== LOC685067 Similar to guanylate-binding protein family, member 6, Rattus norvegicus ==

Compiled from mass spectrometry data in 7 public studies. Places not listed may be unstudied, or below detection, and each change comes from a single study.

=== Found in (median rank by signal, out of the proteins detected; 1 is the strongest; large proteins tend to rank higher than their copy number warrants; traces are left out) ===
- thymus; #600 of 3800 (1 study)
- liver; #1700 of 3900 (2 studies, 560 to 2900)
- heart; #2700 of 6700 (1 study)
- cardiomyocytes; #2600 of 5500 (1 study)
- neurointermediate lobe of pituitary; #3800 of 7800 (1 study)

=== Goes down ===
- dexamethasone vs untreated, both at 24 h [primary liver sinusoidal endothelial cells from male Sprague Dawley rats, cultured on collagen]: 2.2x (n=3)
- dexamethasone plus IL-1β vs IL-1β alone, at 24 h [primary liver sinusoidal endothelial cells from male Sprague Dawley rats, cultured on collagen]: 2.1x (n=3)